== Trappc11 Trafficking protein particle complex subunit 11 in Mus musculus ==

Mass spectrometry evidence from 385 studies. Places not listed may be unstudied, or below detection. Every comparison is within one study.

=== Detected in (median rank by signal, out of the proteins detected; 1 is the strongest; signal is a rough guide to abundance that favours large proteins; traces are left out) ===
mini-oocytes — #840 of 6000 (1 study)
B16-F10 cells — #940 of 7400 (1 study)
liver endothelial cells — #910 of 4100 (1 study)
MIN6 cells — #1400 of 8300 (1 study)
forebrain — #1500 of 7600 (1 study)
glomeruli — #1700 of 9700 (1 study)
liver sinusoidal endothelial cells — #1600 of 6500 (1 study)
cortical astrocytes — #1600 of 6500 (1 study)
thalamus — #1900 of 8800 (1 study)
NSC-34 cells — #1600 of 6300 (1 study)
lung fibroblasts — #1900 of 7100 (1 study)
full-grown oocytes — #1400 of 3800 (2 studies, 900 to 1900)
N9 microglia — #1800 of 6300 (1 study)
colon epithelial cells — #1900 of 6800 (3 studies, 1100 to 2600)
blood basophils — #1400 of 3700 (1 study)
MutuDC cells — #1900 of 6400 (1 study)
B cells — #2000 of 6800 (2 studies, 1400 to 2500)
kidney glomerulus — #2200 of 8800 (1 study)
visceral adipose tissue — #2300 of 8700 (1 study)
subcutaneous adipose tissue — #2300 of 8700 (1 study)
preosteoclasts — #1800 of 5600 (1 study)
spinal cord neural stem cells — #1900 of 5400 (1 study)
bone marrow-derived macrophages — #2000 of 6200 (8 studies, middle half 1400 to 2800)
MII oocytes — #1900 of 5200 (3 studies, 1600 to 2300)
spinal cord macrophages — #2500 of 8400 (1 study)
cortical neurons (Mus musculus with West Nile virus) — #1900 of 4800 (1 study)
spermatocytes — #2300 of 7000 (1 study)
lung neutrophils — #1800 of 4200 (1 study)
cortical neurons — #2100 of 5800 (6 studies, 990 to 4100)
B16 cells — #2100 of 5600 (1 study)
round spermatids — #2200 of 6100 (2 studies, 2000 to 2400)
AML cells — #2100 of 5600 (1 study)
colon (Mus musculus with Citrobacter rodentium) — #1900 of 4700 (1 study)
late 2-cell embryo — #2100 of 5200 (2 studies, 1800 to 2400)
IMG microglial cells — #2500 of 7700 (2 studies, 2300 to 2700)
spleen B cells — #2200 of 5900 (2 studies)
prefrontal cortex — #2200 of 5600 (4 studies, 1800 to 2400)
cerebral cortex — #2400 of 6700 (8 studies, middle half 2300 to 2800)
blood myeloid cells — #2300 of 6000 (1 study)
oocytes — #1800 of 3600 (3 studies, 760 to 1900)
adipose tissue — #2400 of 6500 (1 study)
spleen — #2700 of 7800 (8 studies, middle half 2500 to 3900)
late 1-cell embryo — #2200 of 5200 (2 studies, 2000 to 2500)
corpus callosum — #2200 of 5100 (2 studies, 2000 to 2400)
bone marrow neutrophils — #1900 of 3800 (2 studies, 1800 to 2100)
Hoxb8-derived neutrophils — #2000 of 3900 (1 study)
Th17 cells — #2500 of 6000 (1 study)
cultured microglia — #2700 of 7000 (1 study)
activated B cells — #2800 of 7800 (2 studies, 2300 to 3300)
small intestine — #2500 of 6000 (2 studies, 2300 to 2600)
alveolar macrophages — #2000 of 4000 (1 study)
glomerular endothelial cells — #2000 of 4000 (1 study)
γδT17 cells — #2500 of 6100 (1 study)
bone marrow-derived dendritic cells (Mus musculus with Murine coronavirus) — #1600 of 2600 (1 study)
colon epithelium (Mus musculus with Citrobacter rodentium) — #2600 of 6300 (1 study)
colon — #3100 of 8800 (3 studies, 3000 to 4900)
gastric epithelial cells — #2200 of 4400 (1 study)
tenocytes — #2600 of 6200 (1 study)
1-cell embryo — #1700 of 2500 (1 study)
cultured hippocampal neurons — #2200 of 4400 (1 study)
podocytes — #2500 of 5500 (2 studies, 2300 to 2600)
embryo head — #2900 of 7400 (1 study)
spermatogonia — #2600 of 5900 (2 studies, 2300 to 2900)
skin fibroblasts — #2500 of 5400 (1 study)
cardiomyocytes — #2600 of 5800 (2 studies, 2200 to 3000)
cortex — #2200 of 4200 (1 study)
brown adipose tissue — #2600 of 6000 (5 studies, 1600 to 4100)
brain — #2600 of 5900 (30 studies, middle half 1900 to 3100)
muscle stem cells — #2600 of 5900 (2 studies, 1200 to 4100)
pericytes — #2400 of 5000 (1 study)
diaphragm — #2700 of 6100 (1 study)
cancer-associated fibroblasts — #2600 of 5500 (1 study)
embryo — #2600 of 5400 (2 studies, 2000 to 3100)
granulosa cells — #2000 of 3200 (1 study)
jejunum — #3100 of 7600 (2 studies, 3000 to 3200)
hepatocytes — #3000 of 7100 (2 studies, 1600 to 4300)
marginal zone B cells — #2500 of 4900 (1 study)
splenic marginal zone B cells — #2500 of 4900 (1 study)
hippocampal neurons — #3000 of 7300 (2 studies, 2800 to 3300)
gonadal adipose tissue — #2800 of 6400 (1 study)
thoracic aorta — #3200 of 7900 (1 study)
dorsal root ganglion — #3200 of 7900 (3 studies, 1500 to 3800)
sciatic nerve — #3000 of 7000 (3 studies, 3000 to 3600)
cytotoxic T cells — #2900 of 6600 (5 studies, 2600 to 3100)
lung — #2900 of 6600 (11 studies, middle half 2500 to 3300)
BV-2 cells — #2800 of 6100 (4 studies, 880 to 3800)
neural retina — #2900 of 6200 (2 studies, 2000 to 3700)
testis — #2900 of 6600 (6 studies, 1800 to 4100)
heart left ventricle — #2600 of 5100 (2 studies, 2000 to 3200)
bone marrow-derived dendritic cells — #2000 of 2900 (2 studies, 1700 to 2200)
peritoneal macrophages — #3000 of 6800 (1 study)
splenic red pulp macrophages — #2900 of 6400 (1 study)
nucleus pulposus — #2400 of 4300 (1 study)
retina — #2800 of 5800 (7 studies, 1000 to 4600)
naive CD8+ T cells — #2500 of 4700 (2 studies, 2400 to 2700)
ovary — #2900 of 5900 (1 study)
subcutaneous white adipose tissue — #2900 of 6100 (3 studies, 2400 to 3600)
Th2 cells — #3200 of 7200 (2 studies, 2900 to 3400)
Hoxb8-derived macrophages — #2700 of 5100 (2 studies, 2600 to 2700)
nucleus accumbens — #2700 of 5400 (1 study)
embryonic stem cells — #2700 of 5100 (16 studies, middle half 2500 to 3000)
brain endothelial cells — #2800 of 5500 (3 studies, 84 to 2900)
somites — #3300 of 7500 (1 study)
gonadal white adipocytes — #3300 of 7600 (1 study)
ileum — #3000 of 6100 (1 study)
hippocampus — #2700 of 4900 (20 studies, middle half 2300 to 3000)
stomach — #3400 of 7700 (3 studies, 3300 to 4200)
paw skin — #3200 of 6900 (2 studies, 3100 to 3300)
anterior presomitic mesoderm — #3400 of 7500 (1 study)
lymph node T cells — #3300 of 7000 (1 study)
distal colon — #3000 of 6000 (1 study)
neocortex — #2800 of 5100 (1 study)
LLC cells — #2900 of 5500 (1 study)
liver — #3000 of 6000 (38 studies, middle half 2600 to 3500)
NIH-3T3 cells — #3100 of 6200 (4 studies, 2100 to 4400)
Ba/F3 cells — #2900 of 5300 (2 studies, 2600 to 3200)
hypothalamus — #3100 of 6200 (4 studies, 2300 to 3800)
bone marrow — #3500 of 7600 (2 studies, 2700 to 4200)
striatum — #3000 of 5800 (6 studies, 2100 to 3800)
dentate gyrus — #2700 of 4700 (1 study)
heart — #2800 of 4800 (7 studies, 2200 to 4300)
left atrium — #2900 of 5300 (2 studies, 2700 to 3100)
bEnd.3 cells — #3000 of 5600 (1 study)
blood progenitor cells — #3700 of 8300 (1 study)
iKras PDAC cells — #2900 of 5100 (1 study)
quadriceps muscle — #2600 of 4200 (2 studies, 1700 to 3500)
osteoclasts — #2400 of 3400 (1 study)
fibroblasts — #3600 of 7900 (1 study)
microglia — #3300 of 6700 (6 studies, 2200 to 5000)
proximal colon — #3100 of 5900 (1 study)
MH22a cells — #3200 of 6300 (1 study)
large intestine — #3500 of 7300 (1 study)
right atrium — #3000 of 5500 (2 studies, 2900 to 3200)
small intestine epithelium — #2900 of 4900 (1 study)
T cells — #3400 of 6800 (2 studies, 3200 to 3500)
liver-recruited macrophages — #2800 of 4600 (1 study)
kidney — #3200 of 5900 (16 studies, middle half 2700 to 3600)
Hepa 1-6 cells — #3700 of 7800 (1 study)
embryonic fibroblasts — #3400 of 6800 (14 studies, middle half 2700 to 3700)
primary neurons — #4000 of 9200 (1 study)
posterior presomitic mesoderm — #3600 of 7400 (1 study)
E0771 cells — #3300 of 6000 (1 study)
AML12 cells — #3100 of 5600 (2 studies, 2100 to 4200)
macrophages — #3100 of 5500 (2 studies, 2900 to 3400)
midbrain — #3000 of 5100 (1 study)
soleus muscle — #3000 of 5000 (3 studies, 1900 to 3100)
natural killer cells — #2900 of 4600 (2 studies, 2600 to 3100)
lung tumor — #3200 of 5500 (1 study)
CLU177 cells — #2800 of 4100 (1 study)
cortico-hippocampal neurons — #2700 of 4000 (1 study)
naive CD4+ T cells — #2900 of 4500 (1 study)
epididymal white adipose tissue — #3400 of 6200 (3 studies, 3300 to 3400)
neuroblastoma tumor — #3900 of 8200 (2 studies, 3400 to 4500)
pluripotent stem cells — #3600 of 7000 (1 study)
immortalized bone marrow-derived macrophages — #3200 of 5400 (2 studies, 2600 to 3800)
C2C12 cells — #3400 of 6100 (2 studies, 2600 to 4300)
embryonic cerebral cortex — #3400 of 6200 (2 studies, 2900 to 4000)
bone marrow pro/pre-B cells — #2800 of 4200 (1 study)
CD8+ T cells — #3600 of 6800 (9 studies, middle half 3600 to 3700)
pancreatic islets — #3700 of 7200 (4 studies, 3200 to 4900)
gastruloids — #3200 of 5000 (1 study)
lung adenocarcinoma cells — #3300 of 5500 (1 study)
thymus — #4000 of 7900 (2 studies, 3800 to 4200)
Neuro-2a cells — #3800 of 7200 (2 studies, 3000 to 4700)
forebrain excitatory neurons — #3100 of 4700 (1 study)
right ventricle — #3200 of 4900 (2 studies, 3100 to 3300)
glomerulus — #3300 of 5100 (4 studies, 2000 to 3900)
left ventricle — #3200 of 5000 (2 studies, 3100 to 3300)
head — #3500 of 5800 (1 study)
CD4+ T cells — #3900 of 7100 (7 studies, 2500 to 4900)
intestine — #4100 of 8000 (1 study)
spinal cord stem cell cultures — #4100 of 7700 (1 study)
primary myoblasts — #3600 of 6000 (1 study)
cerebellum — #3700 of 6300 (4 studies, 3500 to 4300)
peritoneal exudate cells — #3300 of 4700 (1 study)
astrocytes — #3900 of 6200 (1 study)
immortalized macrophages — #3400 of 4900 (1 study)
pancreas — #4300 of 7400 (2 studies, 4200 to 4400)
ML-1 cells — #4200 of 7100 (1 study)
RAW264.7 cells — #3700 of 5300 (3 studies, 3100 to 4200)
intestinal epithelial cells — #4400 of 7300 (1 study)
kidney tubules — #4000 of 6100 (2 studies, 3800 to 4200)
CGR8 cells — #4000 of 6000 (1 study)
hematopoietic progenitor cells — #4200 of 6600 (1 study)
small cell lung cancer cells — #4000 of 5700 (1 study)
J774A.1 cells — #4100 of 5900 (1 study)
hepatoma cells — #4900 of 8600 (1 study)
bone marrow inflammatory monocytes — #4600 of 6700 (1 study)

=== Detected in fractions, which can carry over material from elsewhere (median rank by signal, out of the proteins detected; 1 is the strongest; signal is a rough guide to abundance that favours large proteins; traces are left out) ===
retina outer nuclear layer, outer nuclear layer — #920 of 3200 (1 study)
heart left ventricle, soluble fraction — #1600 of 5500 (1 study)
cerebral cortex, synaptoneurosomes — #2500 of 8600 (1 study)

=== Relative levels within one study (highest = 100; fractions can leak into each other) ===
glomerular endothelial cells 100, podocytes 70, mesangial cells 42
brain 100, liver 43, kidney 41
cultured microglia 100, BV-2 cells 48, microglia 35
small intestine 100, lung 89, brain 85, spleen 83, down to heart 38
fractions of neural stem cells: cytosol 100, whole 57, nucleus 19

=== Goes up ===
Myc knockout vs control, in splenic follicular B cells from mice, sorted and activated in culture with anti-IgM and IL-4 for 24 h: 1.6× (n=3)
DSS colitis day 80 vs healthy, in decellularized extracellular matrix of colon from mice: 1.7× (n=5)
day 4 neutrophils vs day 0 progenitors, control cells, in neutrophils differentiated from mouse Hoxb8 cells for 4 days vs mouse Hoxb8 cell-derived progenitors, before differentiation: 3× (n=3)
differentiated (Wnt inhibition, IWP-2) vs crypt-like (Wnt stimulation, CHIR99021), in mini-gut organoids grown in Matrigel from mouse Lgr5+ intestinal stem cells: 1.6× (n=3)
Mettl9 knockout vs wild type, in neural stem cells differentiated in culture from mouse E14 embryonic stem cells: 1.6× (n=3)

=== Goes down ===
anti-IgM (40 h) vs naive, in B cells purified from lymph nodes of adult C57BL/6 mice: 1.6× (n=3)
anti-IgM + anti-CD40 (40 h) vs naive, in B cells purified from lymph nodes of adult C57BL/6 mice: 1.7× (n=3)
anti-IgM + anti-CD40 + IL-4 (40 h) vs naive, in B cells purified from lymph nodes of adult C57BL/6 mice: 1.8× (n=3)
anti-IgM + IL-4 (40 h) vs naive, in B cells purified from lymph nodes of adult C57BL/6 mice: 1.8× (n=3)
wild-type C. rodentium-attached cells (6 dpi) vs uninfected, in EpCAM+ colonic epithelial cells sorted from distal colon of C57BL/6 mice: 1.4× (n=3)
CHIR99021 only (PD0325901 withdrawn) for 1 day vs 2iL, in mouse E14Tg2a embryonic stem cells: 1.6× (n=3)

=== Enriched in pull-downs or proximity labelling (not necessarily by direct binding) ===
TGOLN BioID pull-down vs luciferase BioID control, in BioID streptavidin pull-downs from cultured mouse cortical neurons: 2.4× (n=3)
TMEM192-3xHA anti-HA LysoIP vs untagged background, cells expressing human APOE3, in anti-HA lysosome immunoprecipitates from mouse Neuro-2a neuroblastoma cells: 600× (n=3)

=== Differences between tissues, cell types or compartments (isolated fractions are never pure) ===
kidney vs brain, in Mus musculus: 2.5× lower (n=2)
left atrium vs left ventricle, in heart tissue of mice: 1.7× higher (n=3)
liver vs brain, in Mus musculus: 2.3× lower (n=2)
liver vs brain, in Mus musculus: 1.3× lower (n=2)
mesangial cells vs endothelial cells, in Mus musculus: 2.2× lower (n=5)
nucleus vs whole cell input, in mouse neural stem cells: 3× lower (n=4)
nucleus vs cytosol, in mouse neural stem cells: 5.3× lower (n=4)
thymus vs spleen, in Mus musculus: 1.7× lower (n=3)